**rps9 (30S ribosomal protein S9, chloroplast, putative, expressed) in Oryza sativa**

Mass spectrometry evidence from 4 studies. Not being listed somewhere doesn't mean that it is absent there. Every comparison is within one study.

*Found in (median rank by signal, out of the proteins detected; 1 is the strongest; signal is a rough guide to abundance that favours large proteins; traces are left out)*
  seedling — no. 980 of 4200 (1 study)
  leaf — no. 1900 of 8200 (2 studies, 930 to 2900)
  shoot (Oryza sativa with Rhizoctonia solani) — no. 1400 of 4300 (1 study)
  shoot — no. 1600 of 4300 (1 study)